# Protein content of podocytes isolated from healthy mouse glomeruli [1-206 of 3518]

Podocytes are specialized epithelial cells that wrap the glomerular capillaries with interdigitating foot processes. The slit diaphragms between those processes form the final barrier of the kidney filter. Podocytes were separated from the other glomerular cell types of healthy mice and their whole proteome was measured.

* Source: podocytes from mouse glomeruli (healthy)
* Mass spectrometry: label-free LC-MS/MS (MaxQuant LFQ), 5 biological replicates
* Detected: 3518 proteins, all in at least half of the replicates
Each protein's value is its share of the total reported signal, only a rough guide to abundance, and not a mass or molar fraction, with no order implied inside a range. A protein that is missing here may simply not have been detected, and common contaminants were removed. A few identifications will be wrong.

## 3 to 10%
* Actg1
* Actn4
* Vim

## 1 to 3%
* Enpep
* H2ac20/Hist2h2aa1
* H2bc4/H2bc9/H2bc18/…
* H3-3a/H3-5
* H4c1
* Myh9
* Tln1

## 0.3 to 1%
* Actn1
* Anxa2
* Atp1a1
* Atp5f1a
* Atp5f1b
* Calr
* Cltc
* Dpp4
* Dpysl2
* Dync1h1
* Eef1a1
* Ezr
* Gapdh
* Gsn
* H1-2
* H1-4
* Hsp90ab1
* Hsp90b1
* Hspa5
* Hspa8
* Iqgap2
* Itgb1
* Lmna
* Macroh2a1
* Msn
* Myof
* Nes
* Nherf2
* Nphs1
* Nphs2
* Pdia3
* Plec
* Pls3
* Podxl
* Sptan1
* Sptbn1
* Tjp1
* Tuba1a/Tuba3a
* Tubb4b/Tubb4a
* Vcl
* Ywhae

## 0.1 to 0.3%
* Aco2
* Actc1/Acta2/Acta1/…
* Actr2
* Actr3
* Akr1b1
* Aldoa
* Anxa1
* Anxa3
* Anxa4
* Anxa5
* Ap2b1
* Arpc2
* Canx
* Cap1
* Capzb
* Cfl1
* Clic5
* Coro2b
* Cse1l
* Cyb5r3
* Eef2
* Eno1
* Epb41l5
* Ephx1
* Fermt2
* Flna
* Glud1
* Gm6793
* Gnai2
* Gnb2
* Gpi
* Gsta4
* H1-0
* H1-3
* Hadha
* Hbb-b1
* Hmgb1
* Hnrnpa2b1
* Hnrnpk
* Hnrnpl
* Hnrnpu
* Hnrnpul2
* Hp1bp3
* Hspa12a
* Hspd1
* Hyou1
* Idh2
* Ilk
* Iqgap1
* Itga3
* Itpr3
* Kirrel1
* Lama5
* Lamb2
* Lamc1
* Lmnb1
* Lmnb2
* Macf1
* Magi2
* Mdh1
* Mdh2
* Mecp2
* Mme
* Mtx2
* Myh10
* Myl12a
* Myl6
* Mylk
* Myo1c
* Myo1d
* Myo1e
* Myo6
* Ncl
* Nme2
* Nsf
* Ogdh
* P4hb
* Parva
* Pdia4
* Pdia6
* Pgk1
* Pkm
* Ppia
* Prdx1
* Rab1a
* Rab6a
* Rap1a
* Rhpn1
* Rpl7
* Rpl7a
* Rpn1
* Rps27a/Uba52/Ubb/…
* Rps3
* Rras2
* Rtn4
* Septin11
* Sfpq
* Slc25a3
* Slc25a4
* Sntb2
* Synpo
* Tkt
* Tns2
* Tpm3
* Tubb2b
* Uba1
* Uqcrc2
* Utrn
* Vcp
* Vdac1
* Vdac2
* Ywhaz

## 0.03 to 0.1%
* Ahcy
* Ahnak
* Aldh6a1
* Ap2a2
* Ap2m1
* Arpc1a
* Atp2a2
* Capza2
* Cs
* Ddx5
* Dhx9
* Eif4a1
* Ganab
* Got2
* Gstm2
* Hadhb
* Hip1r
* Hnrnpr
* Hspa9
* Immt
* Macroh2a2
* Mvp
* Niban2
* Nnt
* Nucb1
* Pals1
* Pard3b
* Rab11b
* Rhoa
* Rpl4
* Rpl6
* Rplp0
* Rpn2
* Sdha
* Septin2
* Syne1
* Taldo1
* Tmod3
* Tpi1
* Tubb5
* Uqcrc1
* Ywhab
* Ywhaq

The actin-crosslinker alpha-actinin-4, which is essential for foot-process architecture, is second only to actin. The podocyte markers podocalyxin, podocin and nephrin are also near the top, together with the surface peptidases glutamyl aminopeptidase and dipeptidyl peptidase 4.